Title: Caenorhabditis elegans mrps-30 – Mitochondrial Ribosomal Protein, Small

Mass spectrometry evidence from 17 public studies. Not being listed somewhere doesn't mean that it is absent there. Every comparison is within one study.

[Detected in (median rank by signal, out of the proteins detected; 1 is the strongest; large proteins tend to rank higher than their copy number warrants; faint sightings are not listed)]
  gonad  no. 810 of 2500 (1 study)
  young adult  no. 1500 of 5200 (2 studies, 1400 to 1500)
  whole animal  no. 1600 of 5000 (3 studies, 1400 to 1600)
  whole organism  no. 1700 of 4500 (5 studies, 1100 to 2800)
  larva  no. 1900 of 3300 (1 study)
  whole body  no. 2500 of 5100 (3 studies, 1700 to 2600)

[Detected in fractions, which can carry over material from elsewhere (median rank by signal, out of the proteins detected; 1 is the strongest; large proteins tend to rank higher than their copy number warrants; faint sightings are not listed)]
  whole animal, polysomes  no. 760 of 2900 (1 study)
  whole animal, insoluble fraction  no. 950 of 3900 (1 study)

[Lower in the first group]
  whole adult C. elegans worms | day 15 vs day 1 of adulthood, wild type | 1.8-fold (n=4)

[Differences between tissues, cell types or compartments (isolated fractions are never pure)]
  Caenorhabditis elegans | gonad vs intestine, single-worm tissue | 6.7-fold higher (n=6)
  Caenorhabditis elegans | gonad vs intestine, tissue pooled from five worms | 1.6-fold higher (n=4)
  Caenorhabditis elegans | gonad vs intestine | 3-fold higher (n=3)